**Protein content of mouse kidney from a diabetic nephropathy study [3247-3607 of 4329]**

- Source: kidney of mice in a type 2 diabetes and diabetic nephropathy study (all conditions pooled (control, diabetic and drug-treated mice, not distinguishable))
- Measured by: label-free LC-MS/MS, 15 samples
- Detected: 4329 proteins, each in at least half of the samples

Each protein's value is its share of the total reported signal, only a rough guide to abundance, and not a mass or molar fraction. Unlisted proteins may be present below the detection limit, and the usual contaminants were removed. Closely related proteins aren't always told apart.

Paip1 (Polyadenylate-binding protein-interacting protein 1): 10 ppm; Klhdc7a (Kelch domain-containing protein 7A): 10 ppm; Usp47 (Ubiquitin carboxyl-terminal hydrolase 47): 10 ppm; Uros (Uroporphyrinogen-III synthase): 10 ppm; Trappc12 (Trafficking protein particle complex subunit 12): 10 ppm; Drg2 (Developmentally-regulated GTP-binding protein 2): 10 ppm; Rhbg (Ammonium transporter Rh type B): 10 ppm; Mbnl2/Mbnl1 (Muscleblind-like protein 2): 10 ppm; Snrpb2 (U2 small nuclear ribonucleoprotein B''): 10 ppm; Emd (Emerin): 10 ppm; Kank1 (KN motif and ankyrin repeat domains 1): 10 ppm; Ado (2-aminoethanethiol dioxygenase): 10 ppm; Nrbp1 (Nuclear receptor-binding protein): 10 ppm; Ubl5 (Ubiquitin-like protein 5): 10 ppm; Nek7 (Serine/threonine-protein kinase Nek7): 10 ppm; Mrpl23 (Large ribosomal subunit protein uL23m): 10 ppm; Pltp (Phospholipid transfer protein): 10 ppm; Gchfr (GTP cyclohydrolase 1 feedback regulatory protein): 10 ppm; Igfbp2 (Insulin-like growth factor-binding protein 2): 10 ppm; Znf326 (DBIRD complex subunit ZNF326): 9.9 ppm; Ciao1 (Probable cytosolic iron-sulfur protein assembly protein CIAO1): 9.9 ppm; Tbcel (Tubulin-specific chaperone cofactor E-like protein): 9.9 ppm; Ank2 (Ankyrin-2): 9.9 ppm.
Trip6 (Thyroid receptor-interacting protein 6): 9.9 ppm; Fbxo22 (F-box only protein 22): 9.9 ppm; Wfdc2 (WAP four-disulfide core domain protein 2): 9.9 ppm; Psme3 (Proteasome activator complex subunit 3): 9.9 ppm; Exosc7 (Exosome complex exonuclease RRP42): 9.8 ppm; Scrib (Protein scribble homolog): 9.8 ppm; Iglc2/Iglc3 (Ig lambda-2 chain C region): 9.8 ppm; Gar1 (H/ACA ribonucleoprotein complex subunit 1): 9.8 ppm; Carmil1 (F-actin-uncapping protein LRRC16A): 9.8 ppm; Gtf2i (General transcription factor II-I): 9.8 ppm; Txnrd3 (Thioredoxin reductase 3): 9.8 ppm; Babam1 (BRISC and BRCA1-A complex member 1): 9.8 ppm; Anks4b (Ankyrin repeat and SAM domain-containing protein 4B): 9.7 ppm; Lgalsl (Galectin-related protein): 9.7 ppm; Ndufaf5 (Arginine-hydroxylase NDUFAF5, mitochondrial): 9.7 ppm; Cul4b (Cullin-4B): 9.7 ppm; Inpp1 (Inositol polyphosphate 1-phosphatase): 9.7 ppm; Fbxo6 (F-box only protein 6): 9.7 ppm; Ampd3 (AMP deaminase 3): 9.7 ppm; Bcap29 (B-cell receptor-associated protein 29): 9.7 ppm; Spg21 (Maspardin): 9.7 ppm; Cd34 (Hematopoietic progenitor cell antigen CD34): 9.6 ppm; Igkv6-17 (Immunoglobulin kappa chain variable 6-17): 9.6 ppm.
Marchf5 (E3 ubiquitin-protein ligase MARCHF5): 9.6 ppm; Ppp3ca/Ppp3cc (Protein phosphatase 3 catalytic subunit alpha): 9.6 ppm; Psmb9 (Proteasome subunit beta type-9): 9.6 ppm; Pdp2 ([Pyruvate dehydrogenase [acetyl-transferring]]-phosphatase 2, mitochondrial): 9.6 ppm; Impa2 (Inositol monophosphatase 2): 9.6 ppm; Ubl4a (Ubiquitin-like protein 4A): 9.6 ppm; Stim1 (Stromal interaction molecule 1): 9.6 ppm; Nasp (Nuclear autoantigenic sperm protein): 9.5 ppm; Nup214 (Nuclear pore complex protein Nup214): 9.5 ppm; Tff1 (Trefoil factor 1): 9.5 ppm; Ybx3 (Y-box-binding protein 3): 9.5 ppm; Mrpl45 (Large ribosomal subunit protein mL45): 9.5 ppm; Mia3 (Transport and Golgi organization protein 1 homolog): 9.5 ppm; Plpp3 (Phospholipid phosphatase 3): 9.4 ppm; Capn5 (Calpain-5): 9.4 ppm; Plbd2 (Putative phospholipase B-like 2): 9.4 ppm; Prom2 (Prominin-2): 9.4 ppm; Anxa13 (Annexin A13): 9.4 ppm; Plekho2 (Pleckstrin homology domain-containing family O member 2): 9.4 ppm; Rab3a (Ras-related protein Rab-3A): 9.3 ppm; Plek (Pleckstrin): 9.3 ppm; Atad2b (ATPase family, AAA domain containing 2B): 9.3 ppm; C8g (Complement component C8 gamma chain): 9.3 ppm.
Hikeshi (Protein Hikeshi): 9.3 ppm; Ighv1-15 (Immunoglobulin heavy variable 1-15): 9.3 ppm; Ncf1 (Neutrophil cytosol factor 1): 9.3 ppm; Rpap3 (RNA polymerase II-associated protein 3): 9.3 ppm; Prodh2 (Hydroxyproline dehydrogenase): 9.2 ppm; Plekha6 (Pleckstrin homology domain-containing family A member 6): 9.2 ppm; Ythdf3 (YTH domain-containing family protein 3): 9.2 ppm; Spryd7 (SPRY domain-containing protein 7): 9.2 ppm; Smarcb1 (SWI/SNF-related matrix-associated actin-dependent regulator of chromatin subfamily B member 1): 9.2 ppm; Kdm1a (Lysine-specific histone demethylase 1A): 9.2 ppm; Nebl (LIM zinc-binding domain-containing Nebulette): 9.2 ppm; Ncoa5 (Nuclear receptor coactivator 5): 9.2 ppm; Snta1 (Alpha-1-syntrophin): 9.2 ppm; Clca3a1 (Calcium-activated chloride channel regulator 3A-1): 9.1 ppm; Mrpl42 (Large ribosomal subunit protein mL42): 9.1 ppm; Hspa2 (Heat shock-related 70 kDa protein 2): 9.1 ppm; Pkp2 (Plakophilin-2): 9.1 ppm; Cd48 (CD48 antigen): 9.1 ppm; Card19 (Caspase recruitment domain-containing protein 19): 9.1 ppm; Mzb1 (Marginal zone B- and B1-cell-specific protein): 9.1 ppm; Pym1 (Partner of Y14 and mago): 9.1 ppm; Dnajc19 (Mitochondrial import inner membrane translocase subunit TIM14): 9.1 ppm; Sf3a2 (Splicing factor 3A subunit 2): 9.1 ppm.
Pglyrp2 (N-acetylmuramoyl-L-alanine amidase): 9.1 ppm; Rabl6 (Rab-like protein 6): 9.1 ppm; Commd8 (COMM domain-containing protein 8): 9.1 ppm; Bspry (B box and SPRY domain-containing protein): 9.1 ppm; Ncoa7 (Nuclear receptor coactivator 7): 9.1 ppm; Rap2a (Ras-related protein Rap-2a): 9 ppm; Vps33b (Vacuolar protein sorting-associated protein 33B): 9 ppm; 2310061I04Rik (2310061I04Rik protein): 9 ppm; Yes1 (Tyrosine-protein kinase Yes): 9 ppm; Eif2b1 (Translation initiation factor eIF2B subunit alpha): 9 ppm; Rnf121 (E3 ubiquitin ligase Rnf121): 9 ppm; Pcnt (Pericentrin): 9 ppm; Coq4 (Ubiquinone biosynthesis protein COQ4 homolog, mitochondrial): 8.9 ppm; Cops7b (COP9 signalosome complex subunit 7b): 8.9 ppm; Arhgap5 (Rho GTPase-activating protein 5): 8.9 ppm; Pcolce (Procollagen C-endopeptidase enhancer 1): 8.9 ppm; Selenof (Selenoprotein F): 8.9 ppm; Atp2a3 (Sarcoplasmic/endoplasmic reticulum calcium ATPase 3): 8.9 ppm; Trmt112 (Multifunctional methyltransferase subunit TRM112-like protein): 8.9 ppm; Colec12 (Collectin-12): 8.8 ppm; Bag2 (BAG family molecular chaperone regulator 2): 8.8 ppm; Dpt (Dermatopontin): 8.8 ppm; Ptp4a2 (Protein tyrosine phosphatase type IVA 2): 8.8 ppm.
Phactr4 (Phosphatase and actin regulator 4): 8.8 ppm; Dnajc7 (DnaJ homolog subfamily C member 7): 8.8 ppm; Btd (Biotinidase): 8.8 ppm; Dnajc10 (DnaJ homolog subfamily C member 10): 8.8 ppm; Dctn6 (Dynactin subunit 6): 8.8 ppm; Ndufaf6 (NADH dehydrogenase (ubiquinone) complex I, assembly factor 6): 8.8 ppm; Polr2a (DNA-directed RNA polymerase II subunit RPB1): 8.8 ppm; Gprc5a (Retinoic acid-induced protein 3): 8.7 ppm; Mrpl2 (Large ribosomal subunit protein uL2m): 8.7 ppm; Vps52 (Vacuolar protein sorting-associated protein 52 homolog): 8.7 ppm; Commd10 (COMM domain-containing protein 10): 8.7 ppm; Aspg (60 kDa lysophospholipase): 8.7 ppm; Saraf (Store-operated calcium entry-associated regulatory factor): 8.7 ppm; Rnf2/Ring1 (E3 ubiquitin-protein ligase RING2): 8.7 ppm; Enpp6 (Glycerophosphocholine cholinephosphodiesterase ENPP6): 8.7 ppm; Ppp6r1 (Serine/threonine-protein phosphatase 6 regulatory subunit 1): 8.6 ppm; Hsd17b2 (Estradiol 17-beta-dehydrogenase 2): 8.6 ppm; Fmr1 (Fragile X messenger ribonucleoprotein 1): 8.6 ppm; Calml4 (Calmodulin-like protein 4): 8.6 ppm; Mgat2 (Alpha-1,6-mannosyl-glycoprotein 2-beta-N-acetylglucosaminyltransferase): 8.6 ppm; Rab3gap1 (Rab3 GTPase-activating protein catalytic subunit): 8.6 ppm; Polr2h (DNA-directed RNA polymerases I, II, and III subunit RPABC3): 8.6 ppm; Dnm3 (Dynamin-3): 8.6 ppm.
Phf5a (PHD finger-like domain-containing protein 5A): 8.6 ppm; Ankrd13a (Ankyrin repeat domain-containing protein 13A): 8.5 ppm; Prkci (Protein kinase C iota type): 8.5 ppm; Degs1 (Sphingolipid delta(4)-desaturase DES1): 8.5 ppm; Tbc1d10a (TBC1 domain family member 10A): 8.5 ppm; Sort1 (Sortilin): 8.5 ppm; Zfr (Zinc finger RNA-binding protein): 8.4 ppm; Adam17 (Disintegrin and metalloproteinase domain-containing protein 17): 8.4 ppm; Diablo (Diablo IAP-binding mitochondrial protein): 8.4 ppm; Ap3s1 (AP-3 complex subunit sigma-1): 8.4 ppm; Dnajb6 (DnaJ homolog subfamily B member 6): 8.4 ppm; Rgs10 (Regulator of G-protein signaling 10): 8.4 ppm; Sbspon (Somatomedin-B and thrombospondin type-1 domain-containing protein): 8.4 ppm; Rab9a (Ras-related protein Rab-9A): 8.4 ppm; Upb1 (Beta-ureidopropionase): 8.4 ppm; Vps4a (Vacuolar protein sorting-associated protein 4A): 8.4 ppm; Plod3 (Multifunctional procollagen lysine hydroxylase and glycosyltransferase LH3): 8.4 ppm; Mfsd10 (Major facilitator superfamily domain-containing protein 10): 8.4 ppm; Mob1a/Mob1b (MOB kinase activator 1A): 8.4 ppm; Mmab (Corrinoid adenosyltransferase MMAB): 8.4 ppm; Sra1 (Steroid receptor RNA activator 1): 8.4 ppm; Paox (Peroxisomal N(1)-acetyl-spermine/spermidine oxidase): 8.3 ppm; Osbpl11 (Oxysterol-binding protein-related protein 11): 8.3 ppm.
Get4 (Golgi to ER traffic protein 4 homolog): 8.3 ppm; Hars2 (Histidine--tRNA ligase, mitochondrial): 8.3 ppm; Gnpat (Dihydroxyacetone phosphate acyltransferase): 8.3 ppm; Guf1 (Translation factor Guf1, mitochondrial): 8.3 ppm; Gorasp2 (Golgi reassembly-stacking protein 2): 8.3 ppm; Stub1 (E3 ubiquitin-protein ligase CHIP): 8.3 ppm; Srp14 (Signal recognition particle 14 kDa protein): 8.3 ppm; Ipo4 (Importin-4): 8.2 ppm; Abcc1 (Multidrug resistance-associated protein 1): 8.2 ppm; Romo1 (Reactive oxygen species modulator 1): 8.2 ppm; Ifit2 (Interferon-induced protein with tetratricopeptide repeats 2): 8.2 ppm; Unc45a (Protein unc-45 homolog A): 8.1 ppm; Pbld2 (Phenazine biosynthesis-like domain-containing protein 2): 8.1 ppm; Nfkb1 (Nuclear factor NF-kappa-B p105 subunit): 8.1 ppm; Rab24 (Ras-related protein Rab-24): 8.1 ppm; Scgb1a1 (Uteroglobin): 8.1 ppm; Cybc1 (Cytochrome b-245 chaperone 1): 8.1 ppm; Man2b2 (Epididymis-specific alpha-mannosidase): 8.1 ppm; Gnpda2 (Glucosamine-6-phosphate deaminase 2): 8.1 ppm; Uqcc2 (Ubiquinol-cytochrome c reductase complex assembly factor 2): 8.1 ppm; Srxn1 (Sulfiredoxin-1): 8 ppm; Gm12250 (Interferon-gamma-inducible GTPase 10): 8 ppm; Eif2b5 (Translation initiation factor eIF2B subunit epsilon): 8 ppm.
Aldh1b1 (Aldehyde dehydrogenase X, mitochondrial): 8 ppm; Abcc3 (ATP-binding cassette sub-family C member 3): 8 ppm; Dnajc5 (DnaJ homolog subfamily C member 5): 8 ppm; Vps16 (Vacuolar protein sorting-associated protein 16 homolog): 8 ppm; Scgb1b2 (ABPA2): 8 ppm; Trmu (Mitochondrial tRNA-specific 2-thiouridylase 1): 8 ppm; Kcnj16 (Inward rectifier potassium channel 16): 8 ppm; Septin10 (Septin-10): 7.9 ppm; Brap (BRCA1-associated protein): 7.9 ppm; G6pc3 (Glucose-6-phosphatase 3): 7.9 ppm; Tmem33 (Transmembrane protein 33): 7.9 ppm; Mon2 (Protein MON2 homolog): 7.9 ppm; Mrpl3 (Large ribosomal subunit protein uL3m): 7.9 ppm; Alkbh5 (RNA demethylase ALKBH5): 7.9 ppm; Enpp5 (Ectonucleotide pyrophosphatase/phosphodiesterase family member 5): 7.9 ppm; Hsbp1 (Heat shock factor-binding protein 1): 7.9 ppm; Znf512 (Zinc finger protein 512): 7.8 ppm; Igkv8-28 (Immunoglobulin kappa variable 8-28): 7.8 ppm; Araf (Serine/threonine-protein kinase A-Raf): 7.8 ppm; Odr4 (Protein odr-4 homolog): 7.8 ppm; Rsl1d1 (Ribosomal L1 domain-containing protein 1): 7.8 ppm; Pds5a (Sister chromatid cohesion protein PDS5 homolog A): 7.8 ppm; Mavs (Mitochondrial antiviral-signaling protein): 7.8 ppm.
Rnf114 (E3 ubiquitin-protein ligase RNF114): 7.8 ppm; Tmem165 (Putative divalent cation/proton antiporter TMEM165): 7.7 ppm; Hddc2 (5'-deoxynucleotidase HDDC2): 7.7 ppm; Trappc5 (Trafficking protein particle complex subunit 5): 7.7 ppm; Atg4b (Cysteine protease ATG4B): 7.7 ppm; Tmtc3 (Protein O-mannosyl-transferase TMTC3): 7.7 ppm; Stx6 (Syntaxin-6): 7.7 ppm; Ldah (Lipid droplet-associated hydrolase): 7.6 ppm; Aldh1a3 (Retinaldehyde dehydrogenase 3): 7.6 ppm; Pdpr (Pyruvate dehydrogenase phosphatase regulatory subunit, mitochondrial): 7.6 ppm; Pigs (GPI-anchor transamidase component PIGS): 7.6 ppm; Sema4d (Semaphorin-4D): 7.6 ppm; 5430402E10Rik (RIKEN cDNA 5430402E10 gene): 7.6 ppm; Map3k5 (Mitogen-activated protein kinase kinase kinase 5): 7.6 ppm; Hnrnph3 (Heterogeneous nuclear ribonucleoprotein H3): 7.6 ppm; Ubap2l (Ubiquitin-associated protein 2-like): 7.6 ppm; Ppp4c (Serine/threonine-protein phosphatase 4 catalytic subunit): 7.5 ppm; Tmem167a (Protein kish-A): 7.5 ppm; Mfsd4b5 (Major facilitator superfamily domain containing 4B5): 7.5 ppm; Cadm4 (Cell adhesion molecule 4): 7.5 ppm; Gsk3b (Glycogen synthase kinase-3 beta): 7.5 ppm; Tom1 (Target of Myb1 membrane trafficking protein): 7.4 ppm; Ahcyl1 (S-adenosylhomocysteine hydrolase-like protein 1): 7.4 ppm.
Rdh11 (Retinol dehydrogenase 11): 7.4 ppm; Tmed5 (Transmembrane emp24 domain-containing protein 5): 7.4 ppm; Cd200 (OX-2 membrane glycoprotein): 7.4 ppm; Diaph2 (Protein diaphanous homolog 2): 7.4 ppm; Dennd10 (DENN domain-containing protein 10): 7.4 ppm; Dlgap4 (Disks large-associated protein 4): 7.4 ppm; Itpr3 (Inositol 1,4,5-trisphosphate-gated calcium channel ITPR3): 7.4 ppm; Lmf1 (Lipase maturation factor 1): 7.4 ppm; Slc9a1 (Sodium/hydrogen exchanger 1): 7.4 ppm; Washc4 (WASH complex subunit 4): 7.4 ppm; Cstf3 (Cleavage stimulation factor subunit 3): 7.3 ppm; Tmem201 (Transmembrane protein 201): 7.3 ppm; Cnnm2 (Metal transporter CNNM2): 7.3 ppm; Gstm7 (Glutathione S-transferase): 7.3 ppm; Nudt16l1 (Tudor-interacting repair regulator protein): 7.3 ppm; Wdr91 (WD repeat-containing protein 91): 7.2 ppm; Tatdn1 (Deoxyribonuclease TATDN1): 7.2 ppm; Mcpt4 (Mast cell protease 4): 7.2 ppm; Atg3 (Ubiquitin-like-conjugating enzyme ATG3): 7.2 ppm; Nup88 (Nuclear pore complex protein Nup88): 7.2 ppm; Tysnd1 (Peroxisomal leader peptide-processing protease): 7.2 ppm; Nectin2 (Nectin-2): 7.2 ppm; Slc12a6 (Solute carrier family 12 member 6): 7.2 ppm.
Dut (Deoxyuridine 5'-triphosphate nucleotidohydrolase): 7.2 ppm; Ddo (D-aspartate oxidase): 7.2 ppm; Tmem9b (Transmembrane protein 9B): 7.2 ppm; Acsl4 (Long-chain-fatty-acid--CoA ligase 4): 7.1 ppm; Rwdd1 (RWD domain-containing protein 1): 7.1 ppm; Rbx1 (E3 ubiquitin-protein ligase RBX1): 7.1 ppm; Srgap2 (SLIT-ROBO Rho GTPase-activating protein 2): 7.1 ppm; Fkbp9 (Peptidyl-prolyl cis-trans isomerase FKBP9): 7.1 ppm; Aup1 (Lipid droplet-regulating VLDL assembly factor AUP1): 7.1 ppm; Cmtm7 (CKLF-like MARVEL transmembrane domain-containing protein 7): 7.1 ppm; Cnpy3 (Protein canopy homolog 3): 7.1 ppm; Tex264 (Testis-expressed protein 264 homolog): 7.1 ppm; Nup62 (Nuclear pore glycoprotein p62): 7.1 ppm; Serpinb8 (Serpin B8): 7.1 ppm; Ppt2 (Lysosomal thioesterase PPT2): 7.1 ppm; Elp3 (Elongator complex protein 3): 7 ppm; Clec3b (Tetranectin): 7 ppm; Piezo1 (Piezo-type mechanosensitive ion channel component 1): 7 ppm; Tmed1 (Transmembrane emp24 domain-containing protein 1): 7 ppm; Col5a1 (Collagen alpha-1(V) chain): 7 ppm; Slc9a3 (Sodium/hydrogen exchanger 3): 7 ppm; Slc5a3 (Sodium/myo-inositol cotransporter): 7 ppm; Znfx1 (NFX1-type zinc finger-containing protein 1): 7 ppm.
Crym (Ketimine reductase mu-crystallin): 7 ppm; Sh3glb2 (Endophilin-B2): 7 ppm; Cyp2j11 (unspecific monooxygenase): 7 ppm; Agfg1 (Arf-GAP domain and FG repeat-containing protein 1): 6.9 ppm; Slc7a13 (Solute carrier family 7 member 13): 6.9 ppm; Ppp1r11 (E3 ubiquitin-protein ligase PPP1R11): 6.9 ppm; Ppcdc (Phosphopantothenoylcysteine decarboxylase): 6.9 ppm; Chchd5 (Coiled-coil-helix-coiled-coil-helix domain-containing protein 5): 6.9 ppm; Vps33a (Vacuolar protein sorting-associated protein 33A): 6.9 ppm; Gramd1b (Protein Aster-B): 6.9 ppm; Srsf11 (Serine and arginine-rich splicing factor 11): 6.9 ppm; Pex11b (Peroxisomal membrane protein 11B): 6.9 ppm; Igfbp4 (Insulin-like growth factor-binding protein 4): 6.9 ppm; Mrpl22 (Large ribosomal subunit protein uL22m): 6.8 ppm; Ppfia1 (Ppfia1 protein): 6.8 ppm; Rasa1 (Ras GTPase-activating protein 1): 6.8 ppm; Hcls1 (Hematopoietic lineage cell-specific protein): 6.8 ppm; Mrps18a (Large ribosomal subunit protein mL66): 6.8 ppm; Ptgfrn (Prostaglandin F2 receptor negative regulator): 6.8 ppm; Ppm1f (Protein phosphatase 1F): 6.8 ppm; Orm2 (Alpha-1-acid glycoprotein 2): 6.8 ppm; Dcaf11 (DDB1- and CUL4-associated factor 11): 6.8 ppm; Ralgapb (Ral GTPase-activating protein subunit beta): 6.8 ppm.
Pisd (Phosphatidylserine decarboxylase proenzyme, mitochondrial): 6.8 ppm; Them4 (Acyl-coenzyme A thioesterase THEM4): 6.8 ppm; Chmp3 (Charged multivesicular body protein 3): 6.8 ppm; Cavin3 (Caveolae-associated protein 3): 6.8 ppm; Washc2 (WASH complex subunit 2): 6.8 ppm; Sdhaf2 (Succinate dehydrogenase assembly factor 2, mitochondrial): 6.7 ppm; Eif2b3 (Translation initiation factor eIF2B subunit gamma): 6.7 ppm; Mroh1 (Maestro heat-like repeat-containing protein family member 1): 6.7 ppm; Igkv3-10 (Ig kappa chain V-III region PC 4050): 6.7 ppm; Pak1 (Serine/threonine-protein kinase PAK 1): 6.7 ppm; Ugt1a6 (UDP-glucuronosyltransferase 1A6): 6.7 ppm; Mtus1 (Microtubule-associated tumor suppressor 1 homolog): 6.7 ppm; Cnot1 (CCR4-NOT transcription complex subunit 1): 6.6 ppm; Vps26c (Vacuolar protein sorting-associated protein 26C): 6.6 ppm; Lrrc8d (Volume-regulated anion channel subunit LRRC8D): 6.6 ppm; Creld1 (Protein disulfide isomerase Creld1): 6.6 ppm; Stx16 (Syntaxin-16): 6.6 ppm; Pik3c2a (Phosphatidylinositol 4-phosphate 3-kinase C2 domain-containing subunit alpha): 6.6 ppm; Itsn2 (Intersectin-2): 6.6 ppm; Eef1e1 (Eukaryotic translation elongation factor 1 epsilon-1): 6.6 ppm; Acap2 (Arf-GAP with coiled-coil, ANK repeat and PH domain-containing protein 2): 6.6 ppm; Dock2 (Dedicator of cytokinesis protein 2): 6.6 ppm; Slco3a1 (Solute carrier organic anion transporter family member 3A1): 6.6 ppm.
Arl6ip1 (ADP-ribosylation factor-like protein 6-interacting protein 1): 6.6 ppm; Chtop (Chromatin target of PRMT1 protein): 6.6 ppm; Tmem160 (Transmembrane protein 160): 6.6 ppm; Nckap1l (Nck-associated protein 1-like): 6.6 ppm; Pdk1 ([Pyruvate dehydrogenase (acetyl-transferring)] kinase isozyme 1, mitochondrial): 6.6 ppm; Nfkb2 (Nuclear factor NF-kappa-B p100 subunit): 6.6 ppm; Gid8 (Glucose-induced degradation protein 8 homolog): 6.6 ppm; Trim56 (E3 ubiquitin-protein ligase TRIM56): 6.6 ppm; A1cf (APOBEC1 complementation factor): 6.6 ppm; Ddx19a (ATP-dependent RNA helicase DDX19A): 6.5 ppm; Camk1 (Calcium/calmodulin-dependent protein kinase type 1): 6.5 ppm; Seh1l (Nucleoporin SEH1): 6.5 ppm; Pla2g15 (Lysosomal phospholipase A and acyltransferase): 6.5 ppm; Iap (IgE-binding protein): 6.5 ppm; Mrpl33 (Large ribosomal subunit protein bL33m): 6.5 ppm; Casr (Extracellular calcium-sensing receptor): 6.5 ppm; Pbdc1 (Protein PBDC1): 6.5 ppm; Cpne2 (Copine-2): 6.5 ppm; Gtpbp1 (GTP-binding protein 1): 6.5 ppm; Mrpl49 (Large ribosomal subunit protein mL49): 6.5 ppm; Mrpl53 (Large ribosomal subunit protein mL53): 6.5 ppm; Ik (Protein Red): 6.5 ppm; Cybb (NADPH oxidase 2): 6.5 ppm.
Mbd2 (Methyl-CpG-binding domain protein 2): 6.4 ppm; Ptpmt1 (Phosphatidylglycerophosphatase and protein-tyrosine phosphatase 1): 6.4 ppm; Asb9 (Ankyrin repeat and SOCS box protein 9): 6.4 ppm; Agfg2 (Arf-GAP domain and FG repeat-containing protein 2): 6.4 ppm; Pdcd5 (Programmed cell death protein 5): 6.4 ppm; Rcn1 (Reticulocalbin-1): 6.4 ppm; Unc119b (Protein unc-119 homolog B): 6.3 ppm; Slco1a1 (Solute carrier organic anion transporter family member 1A1): 6.3 ppm; Fars2 (Phenylalanine--tRNA ligase, mitochondrial): 6.3 ppm; P01741 (Ig heavy chain V region): 6.3 ppm; Ugt8 (2-hydroxyacylsphingosine 1-beta-galactosyltransferase): 6.3 ppm; Arih1 (E3 ubiquitin-protein ligase ARIH1): 6.3 ppm; Cav2 (Caveolin-2): 6.3 ppm; Ubqln4 (Ubiquilin-4): 6.2 ppm; Stx8 (Syntaxin-8): 6.2 ppm; Clec10a (C-type lectin domain family 10 member A): 6.2 ppm.